**Proteome of human iPSC-derived NGN2-induced cortical neurons from an unaffected carrier (vehicle) (rows 1–275 of 6610)**

Induced pluripotent stem cells were converted into glutamatergic cortical-like neurons by forced expression of the transcription factor NGN2. These control neurons come from an unaffected parent who carries one loss-of-function allele of an AP-4 subunit gene, and served as the reference for neurons from children with AP-4-associated hereditary spastic paraplegia. They were treated with DMSO vehicle only before whole-cell label-free proteomics.

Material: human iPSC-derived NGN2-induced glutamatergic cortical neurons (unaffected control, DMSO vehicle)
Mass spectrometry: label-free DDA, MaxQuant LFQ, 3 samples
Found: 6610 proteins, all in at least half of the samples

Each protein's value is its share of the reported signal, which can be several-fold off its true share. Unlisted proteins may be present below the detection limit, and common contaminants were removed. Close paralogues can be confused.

1. TUBA1A, Tubulin alpha-1A chain  2.2%
2. TUBB2B, Tubulin beta-2B chain  1.9%
3. ACTG1, Actin, cytoplasmic 2  1.7%
4. ACTB, Actin, cytoplasmic 1  1.7%
5. RPS27A/UBA52/UBB/…, Ubiquitin-ribosomal protein eS31 fusion protein  1.4%
6. TMSB10, Thymosin beta-10  1.1%
7. NEFM, Neurofilament medium polypeptide  1.1%
8. CALM3/CALM2/CALM1, Calmodulin-3  1%
9. GAP43, Neuromodulin  0.95%
10. YWHAE, 14-3-3 protein epsilon  0.88%
11. TMSB4X, Thymosin beta-4  0.86%
12. GAPDH, Glyceraldehyde-3-phosphate dehydrogenase  0.78%
13. TUBB, Tubulin beta chain  0.74%
14. TUBB3, Tubulin beta-3 chain  0.72%
15. H4C1, Histone H4  0.72%
16. TUBB4B, Tubulin beta-4B chain  0.7%
17. H2AC20/H2AC18, Histone H2A type 2-C  0.66%
18. H2BC14/H2BC15/H2BC9/…, Histone H2B type 1-M  0.65%
19. STMN1, Stathmin  0.62%
20. NEFL, Neurofilament light polypeptide  0.58%
21. H3C15, Histone H3.2  0.57%
22. EEF1A1/EEF1A1P5, Elongation factor 1-alpha 1  0.55%
23. BASP1, Brain acid soluble protein 1  0.54%
24. DPYSL5, Dihydropyrimidinase-related protein 5  0.52%
25. RPL11, Large ribosomal subunit protein uL5  0.52%
26. CFL1, Cofilin-1  0.5%
27. INA, Alpha-internexin  0.5%
28. HSP90AB1, Heat shock protein HSP 90-beta  0.49%
29. H2AX/H2AC1, Histone H2AX  0.49%
30. CRMP1, Dihydropyrimidinase-related protein 1  0.48%
31. VIM, Vimentin  0.45%
32. YWHAZ, 14-3-3 protein zeta/delta  0.44%
33. STMN2, Stathmin-2  0.43%
34. PRPH, Peripherin  0.42%
35. HSPA8, Heat shock cognate 71 kDa protein  0.4%
36. YWHAG, 14-3-3 protein gamma  0.39%
37. ENO2, Gamma-enolase  0.38%
38. DPYSL2, Dihydropyrimidinase-related protein 2  0.38%
39. PPIA, Peptidyl-prolyl cis-trans isomerase A  0.37%
40. LDHB, L-lactate dehydrogenase B chain  0.34%
41. DPYSL3, Dihydropyrimidinase-related protein 3  0.34%
42. HSPD1, 60 kDa heat shock protein, mitochondrial  0.34%
43. UCHL1, Ubiquitin carboxyl-terminal hydrolase isozyme L1  0.33%
44. MAP1B, Microtubule-associated protein 1B  0.31%
45. MARCKS, Myristoylated alanine-rich C-kinase substrate  0.29%
46. HSP90AA1, Heat shock protein HSP 90-alpha  0.28%
47. TUBB6, Tubulin beta-6 chain  0.28%
48. PRDX2, Peroxiredoxin-2  0.28%
49. PFN1, Profilin-1  0.27%
50. ATP5F1A, ATP synthase F(1) complex subunit alpha, mitochondrial  0.27%
51. YWHAQ, 14-3-3 protein theta  0.26%
52. SNCG, Gamma-synuclein  0.26%
53. ENO1, Alpha-enolase  0.26%
54. VDAC2, Non-selective voltage-gated ion channel VDAC2  0.25%
55. TPI1, Triosephosphate isomerase  0.25%
56. PRDX1, Peroxiredoxin-1  0.25%
57. NPM1, Nucleophosmin  0.24%
58. H1-4, Histone H1.4  0.24%
59. PKM, Pyruvate kinase PKM  0.23%
60. VDAC1, Non-selective voltage-gated ion channel VDAC1  0.23%
61. ANXA2/ANXA2P2, Annexin A2  0.23%
62. MDH2, Malate dehydrogenase, mitochondrial  0.22%
63. TUBB2A, Tubulin beta-2A chain  0.21%
64. HSPA5, Endoplasmic reticulum chaperone BiP  0.21%
65. CKB, Creatine kinase B-type  0.21%
66. ATP5F1B, ATP synthase F(1) complex subunit beta, mitochondrial  0.21%
67. MARCKSL1, MARCKS-related protein  0.21%
68. HSPE1, 10 kDa heat shock protein, mitochondrial  0.2%
69. RPLP2, Large ribosomal subunit protein P2  0.19%
70. GSTP1, Glutathione S-transferase P  0.19%
71. GDI1, Rab GDP dissociation inhibitor alpha  0.19%
72. SLC25A6, ADP/ATP translocase 3  0.19%
73. H3-3A, Histone H3.3  0.19%
74. PTMS, Parathymosin  0.18%
75. ALDOA, Fructose-bisphosphate aldolase A  0.18%
76. H2BC21/H2BC3/H2BC17/…, Histone H2B type 2-E  0.18%
77. PRDX5, Peroxiredoxin-5, mitochondrial  0.18%
78. MAPT, Microtubule-associated protein tau  0.18%
79. PTMA, Prothymosin alpha  0.18%
80. PEBP1, Phosphatidylethanolamine-binding protein 1  0.17%
81. PGK1, Phosphoglycerate kinase 1  0.17%
82. PDIA3, Protein disulfide-isomerase A3  0.17%
83. YWHAB, 14-3-3 protein beta/alpha  0.16%
84. MIF, Macrophage migration inhibitory factor  0.16%
85. PGAM1, Phosphoglycerate mutase 1  0.16%
86. PARK7, Parkinson disease protein 7  0.16%
87. HNRNPA2B1, Heterogeneous nuclear ribonucleoproteins A2/B1  0.16%
88. TXN, Thioredoxin  0.16%
89. LDHA, L-lactate dehydrogenase A chain  0.16%
90. ARF1, ADP-ribosylation factor 1  0.16%
91. PAFAH1B3, Platelet-activating factor acetylhydrolase IB subunit alpha1  0.16%
92. CCT2, T-complex protein 1 subunit beta  0.16%
93. RUFY2, RUN and FYVE domain-containing protein 2  0.15%
94. HSP90B1, Endoplasmin  0.15%
95. HNRNPM, Heterogeneous nuclear ribonucleoprotein M  0.15%
96. ARHGDIA, Rho GDP-dissociation inhibitor 1  0.15%
97. HNRNPA1/HNRNPA1L3, Heterogeneous nuclear ribonucleoprotein A1  0.14%
98. RAN, GTP-binding nuclear protein Ran  0.14%
99. RPLP0, Large ribosomal subunit protein uL10  0.14%
100. PSAP, Prosaposin  0.14%
101. IDH1, Isocitrate dehydrogenase [NADP] cytoplasmic  0.14%
102. RTN1, Reticulon-1  0.14%
103. RPLP1, Large ribosomal subunit protein P1  0.13%
104. HNRNPK, Heterogeneous nuclear ribonucleoprotein K  0.13%
105. ITGB1, Integrin beta-1  0.13%
106. SET/SETSIP, Protein SET  0.13%
107. TUBB4A, Tubulin beta-4A chain  0.13%
108. PPIB, Peptidyl-prolyl cis-trans isomerase B  0.13%
109. C1QBP, Complement component 1 Q subcomponent-binding protein, mitochondrial  0.13%
110. LARP1, La-related protein 1  0.13%
111. CALR, Calreticulin  0.13%
112. NCAM1, Neural cell adhesion molecule 1  0.13%
113. FSCN1, Fascin  0.13%
114. CRABP1, Cellular retinoic acid-binding protein 1  0.13%
115. YWHAH, 14-3-3 protein eta  0.12%
116. EIF4A2, Eukaryotic initiation factor 4A-II  0.12%
117. GNB1, Guanine nucleotide-binding protein G(I)/G(S)/G(T) subunit beta-1  0.12%
118. RAB6A, Ras-related protein Rab-6A  0.12%
119. NME2/NME2P1, Nucleoside diphosphate kinase B  0.12%
120. PGD, 6-phosphogluconate dehydrogenase, decarboxylating  0.12%
121. PHB2, Prohibitin-2  0.12%
122. CSE1L, Exportin-2  0.12%
123. EEF1G, Elongation factor 1-gamma  0.12%
124. CLTC, Clathrin heavy chain 1  0.12%
125. EEF2, Elongation factor 2  0.12%
126. KHDRBS1, KH domain-containing, RNA-binding, signal transduction-associated protein 1  0.11%
127. PRDX3, Thioredoxin-dependent peroxide reductase, mitochondrial  0.11%
128. RAB1A, Ras-related protein Rab-1A  0.11%
129. PHB1, Prohibitin 1  0.11%
130. TMSB15B/TMSB15A, Thymosin beta-15B  0.11%
131. H1-5, Histone H1.5  0.11%
132. TKT, Transketolase  0.11%
133. SNCA, Alpha-synuclein  0.11%
134. EEF1D, Elongation factor 1-delta  0.11%
135. MDH1, Malate dehydrogenase, cytoplasmic  0.11%
136. DDX3X, ATP-dependent RNA helicase DDX3X  0.11%
137. SUMO2/SUMO4, Small ubiquitin-related modifier 2  0.11%
138. RPS3A, Small ribosomal subunit protein eS1  0.11%
139. CCT6A, T-complex protein 1 subunit zeta  0.11%
140. FABP5, Fatty acid-binding protein 5  0.11%
141. DCLK2, Serine/threonine-protein kinase DCLK2  0.1%
142. EIF5A/EIF5AL1, Eukaryotic translation initiation factor 5A-1  0.1%
143. DYNC1H1, Cytoplasmic dynein 1 heavy chain 1  0.1%
144. UBA1, Ubiquitin-like modifier-activating enzyme 1  0.1%
145. CCT4, T-complex protein 1 subunit delta  0.1%
146. GNAI2, Guanine nucleotide-binding protein G(i) subunit alpha-2  0.1%
147. VCP, Transitional endoplasmic reticulum ATPase  0.1%
148. RPS7, Small ribosomal subunit protein eS7  0.099%
149. TUBA1B, Tubulin alpha-1B chain  0.099%
150. ATP1A3, Sodium/potassium-transporting ATPase subunit alpha-3  0.098%
151. GPI, Glucose-6-phosphate isomerase  0.098%
152. CANX, Calnexin  0.098%
153. FKBP1A, Peptidyl-prolyl cis-trans isomerase FKBP1A  0.097%
154. ACTBL2, Beta-actin-like protein 2  0.097%
155. SLC25A3, Solute carrier family 25 member 3  0.097%
156. ACOT7, Cytosolic acyl coenzyme A thioester hydrolase  0.096%
157. MAP4, Microtubule-associated protein 4  0.096%
158. MAP2, Microtubule-associated protein 2  0.095%
159. ATP5F1D, ATP synthase F(1) complex subunit delta, mitochondrial  0.095%
160. VAT1, Synaptic vesicle membrane protein VAT-1 homolog  0.095%
161. PCBP1, Poly(rC)-binding protein 1  0.094%
162. PCBP2, Poly(rC)-binding protein 2  0.094%
163. CCT8, T-complex protein 1 subunit theta  0.093%
164. ATP5F1C, ATP synthase F(1) complex subunit gamma, mitochondrial  0.092%
165. PIAS4, E3 SUMO-protein ligase PIAS4  0.091%
166. TPM3, Tropomyosin alpha-3 chain  0.091%
167. MAP1LC3B/MAP1LC3B2, Microtubule-associated protein 1 light chain 3 beta  0.09%
168. ATP5PD, ATP synthase peripheral stalk subunit d, mitochondrial  0.09%
169. RPS6, Small ribosomal subunit protein eS6  0.089%
170. CDC42, Cell division control protein 42 homolog  0.089%
171. HNRNPC, Heterogeneous nuclear ribonucleoproteins C1/C2  0.089%
172. HNRNPU, Heterogeneous nuclear ribonucleoprotein U  0.088%
173. EEF1A2, Elongation factor 1-alpha 2  0.088%
174. JPT1, Jupiter microtubule associated homolog 1  0.088%
175. TAGLN3, Transgelin-3  0.087%
176. RPS2, Small ribosomal subunit protein uS5  0.087%
177. DCX, Neuronal migration protein doublecortin  0.086%
178. ATP1B1, Sodium/potassium-transporting ATPase subunit beta-1  0.086%
179. CAP1, Adenylyl cyclase-associated protein 1  0.085%
180. CTNNA2, Catenin alpha-2  0.085%
181. RTN4, Reticulon-4  0.085%
182. PFKM, ATP-dependent 6-phosphofructokinase, muscle type  0.082%
183. RPL9, Large ribosomal subunit protein uL6  0.082%
184. HSPA9, Stress-70 protein, mitochondrial  0.081%
185. CCT7, T-complex protein 1 subunit eta  0.081%
186. DSTN, Destrin  0.08%
187. HSPA1A/HSPA1B, Heat shock 70 kDa protein 1A  0.08%
188. PDIA6, Protein disulfide-isomerase A6  0.079%
189. DBN1, Drebrin  0.079%
190. PTGES3, Prostaglandin E synthase 3  0.079%
191. KDSR, 3-ketodihydrosphingosine reductase  0.079%
192. AHCY, Adenosylhomocysteinase  0.079%
193. TAGLN, Transgelin  0.078%
194. HINT1, Adenosine 5'-monophosphoramidase HINT1  0.078%
195. HK1, Hexokinase-1  0.078%
196. NIPSNAP1, Protein NipSnap homolog 1  0.077%
197. RTN3, Reticulon-3  0.077%
198. FUS, RNA-binding protein FUS  0.077%
199. HNRNPD, Heterogeneous nuclear ribonucleoprotein D0  0.077%
200. MATR3, Matrin-3  0.076%
201. INPP1, Inositol polyphosphate 1-phosphatase  0.075%
202. AKAP12, A-kinase anchor protein 12  0.074%
203. MAPRE1, Microtubule-associated protein RP/EB family member 1  0.073%
204. ACAT2, Acetyl-CoA acetyltransferase, cytosolic  0.073%
205. UBE2N, Ubiquitin-conjugating enzyme E2 N  0.073%
206. PLA2G15, Lysosomal phospholipase A and acyltransferase  0.072%
207. ATP5MG, ATP synthase F(0) complex subunit g, mitochondrial  0.072%
208. TCP1, T-complex protein 1 subunit alpha  0.071%
209. SFPQ, Splicing factor, proline- and glutamine-rich  0.07%
210. COTL1, Coactosin-like protein  0.07%
211. RPSA, Small ribosomal subunit protein uS2  0.07%
212. MYL6B, Myosin light chain 6B  0.07%
213. YBX1, Y-box-binding protein 1  0.069%
214. COX5B, Cytochrome c oxidase subunit 5B, mitochondrial  0.069%
215. HNRNPA3, Heterogeneous nuclear ribonucleoprotein A3  0.069%
216. NEDD8, Ubiquitin-like protein NEDD8  0.068%
217. HNRNPH3, Heterogeneous nuclear ribonucleoprotein H3  0.068%
218. CCT5, T-complex protein 1 subunit epsilon  0.067%
219. RPS3, Small ribosomal subunit protein uS3  0.067%
220. ATP5MK, ATP synthase F(0) complex subunit k, mitochondrial  0.067%
221. GNAO1, Guanine nucleotide-binding protein G(o) subunit alpha  0.067%
222. RPS17, Small ribosomal subunit protein eS17  0.067%
223. VDAC3, Non-selective voltage-gated ion channel VDAC3  0.066%
224. PFN2, Profilin-2  0.066%
225. GDI2, Rab GDP dissociation inhibitor beta  0.066%
226. ATP5PB, ATP synthase peripheral stalk subunit b, mitochondrial  0.066%
227. PAFAH1B1, Platelet-activating factor acetylhydrolase IB subunit beta  0.066%
228. PPP2R1A, Serine/threonine-protein phosphatase 2A 65 kDa regulatory subunit A alpha isoform  0.066%
229. DDAH1, N(G),N(G)-dimethylarginine dimethylaminohydrolase 1  0.066%
230. GNG2, Guanine nucleotide-binding protein G(I)/G(S)/G(O) subunit gamma-2  0.065%
231. ELAVL4, ELAV-like protein 4  0.065%
232. PAFAH1B2, Platelet-activating factor acetylhydrolase IB subunit alpha2  0.065%
233. TBCB, Tubulin-folding cofactor B  0.065%
234. EDIL3, EGF-like repeat and discoidin I-like domain-containing protein 3  0.065%
235. RPL13A, Large ribosomal subunit protein uL13  0.064%
236. MYL6, Myosin light polypeptide 6  0.064%
237. PRKCSH, Glucosidase 2 subunit beta  0.064%
238. RBP1, Retinol-binding protein 1  0.064%
239. RPL23A, Large ribosomal subunit protein uL23  0.064%
240. SLC25A5, ADP/ATP translocase 2  0.063%
241. KIF5C, Kinesin heavy chain isoform 5C  0.063%
242. EIF4A1, Eukaryotic initiation factor 4A-I  0.063%
243. ALCAM, CD166 antigen  0.063%
244. MTPN, Myotrophin  0.063%
245. LAMB1, Laminin subunit beta-1  0.063%
246. RPL7, Large ribosomal subunit protein uL30  0.062%
247. RPL7A, Large ribosomal subunit protein eL8  0.062%
248. ERP29, Endoplasmic reticulum resident protein 29  0.062%
249. DYNC2H1, Cytoplasmic dynein 2 heavy chain 1  0.062%
250. RPS12, Small ribosomal subunit protein eS12  0.062%
251. VAT1L, Synaptic vesicle membrane protein VAT-1 homolog-like  0.062%
252. RPL26, Large ribosomal subunit protein uL24  0.062%
253. ARF4, ADP-ribosylation factor 4  0.062%
254. SPTAN1, Spectrin alpha chain, non-erythrocytic 1  0.062%
255. RPL27, Large ribosomal subunit protein eL27  0.062%
256. ST13/ST13P5, Hsc70-interacting protein  0.062%
257. HYOU1, Hypoxia up-regulated protein 1  0.061%
258. NONO, Non-POU domain-containing octamer-binding protein  0.061%
259. DPYSL4, Dihydropyrimidinase-related protein 4  0.061%
260. PRKCA, Protein kinase C alpha type  0.061%
261. ATP6V1A, V-type proton ATPase catalytic subunit A  0.061%
262. COPS7B, COP9 signalosome complex subunit 7b  0.061%
263. PLD3, 5'-3' exonuclease PLD3  0.06%
264. RHOA, Transforming protein RhoA  0.06%
265. DNM1, Dynamin-1  0.06%
266. SEPTIN7, Septin-7  0.059%
267. ADH5, Alcohol dehydrogenase class-3  0.059%
268. CCT3, T-complex protein 1 subunit gamma  0.059%
269. ATP5IF1, ATPase inhibitor, mitochondrial  0.059%
270. ATP5ME, ATP synthase F(0) complex subunit e, mitochondrial  0.059%
271. DDAH2, Putative hydrolase DDAH2  0.058%
272. CLIC1, Chloride intracellular channel protein 1  0.058%
273. DYNC1I2, Cytoplasmic dynein 1 intermediate chain 2  0.058%
274. RPS8, Small ribosomal subunit protein eS8  0.058%
275. RPS26/RPS26P11, Small ribosomal subunit protein eS26  0.058%

Neuronal proteins rank high alongside tubulins, actins and histones: neuron-specific beta-III tubulin, neurofilaments NEFM and NEFL, alpha-internexin, GAP43, stathmin-2 and UCHL1. Peripherin ranks high as well, which is often seen in NGN2-induced neurons. The controls are heterozygous carriers rather than individuals without any AP-4 variant. The three replicates are repeat cultures from at most two carrier parents, not three separate individuals.